# HVO_1250 (redoxin domain protein) in Haloferax volcanii

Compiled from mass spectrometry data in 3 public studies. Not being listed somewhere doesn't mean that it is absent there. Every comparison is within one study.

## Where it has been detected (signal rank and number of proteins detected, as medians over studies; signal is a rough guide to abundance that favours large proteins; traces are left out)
• cultured cells	#1100 of 2100 (2 studies, 720 to 1500)

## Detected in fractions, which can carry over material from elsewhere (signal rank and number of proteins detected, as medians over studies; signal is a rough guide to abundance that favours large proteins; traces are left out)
• cultured cells, soluble fraction	#350 of 2200 (1 study)
• cultured cells, membranes	#650 of 2200 (1 study)